# Dhx8 – ATP-dependent RNA helicase DHX8 in Rattus norvegicus

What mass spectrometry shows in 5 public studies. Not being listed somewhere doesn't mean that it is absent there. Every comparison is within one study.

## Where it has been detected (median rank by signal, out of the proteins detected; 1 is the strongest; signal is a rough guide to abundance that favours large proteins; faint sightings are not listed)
- INS-1E cells: rank 2000 of 10000 (1 study)
- R28 cells: rank 1300 of 4200 (1 study)
- heart primordium: rank 1700 of 7200 (1 study)
- primitive heart tube: rank 2200 of 7100 (1 study)
- thymus: rank 2500 of 3800 (1 study)

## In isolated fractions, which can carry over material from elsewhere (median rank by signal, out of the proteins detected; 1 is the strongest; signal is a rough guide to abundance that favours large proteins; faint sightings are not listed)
- INS-1E cells, nucleus: rank 520 of 9300 (1 study)
- INS-1E cells, membranes: rank 2100 of 9300 (1 study)
- INS-1E cells, cytoplasm: rank 1900 of 6800 (1 study)

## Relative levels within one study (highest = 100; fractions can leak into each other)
- fractions of INS-1E cells: nucleus 100, cytoplasm 12, whole 12, membranes 10

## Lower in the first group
- thapsigargin 200 nM (16 h) vs untreated — rat INS-1E insulinoma cells — 1.5× (n=2)
- thapsigargin 200 nM (24 h) vs untreated — rat INS-1E insulinoma cells — 1.6× (n=2)

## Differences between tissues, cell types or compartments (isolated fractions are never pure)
- nucleus vs total lysate — Rattus norvegicus INS-1E cells — 7.9× higher (n=3)